Salmo salar LOC106566046 (F-actin-capping protein subunit alpha)

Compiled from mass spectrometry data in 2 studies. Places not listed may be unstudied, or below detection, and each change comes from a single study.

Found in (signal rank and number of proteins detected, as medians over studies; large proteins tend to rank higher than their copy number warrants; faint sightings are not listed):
* skin mucus  no. 260 of 860 (1 study)
* pituitary gland  no. 1600 of 9400 (1 study)
* medulla oblongata  no. 2400 of 9100 (1 study)
* telencephalon  no. 2500 of 9700 (1 study)
* optic tectum  no. 2700 of 9400 (1 study)
* cerebellum  no. 2800 of 9300 (1 study)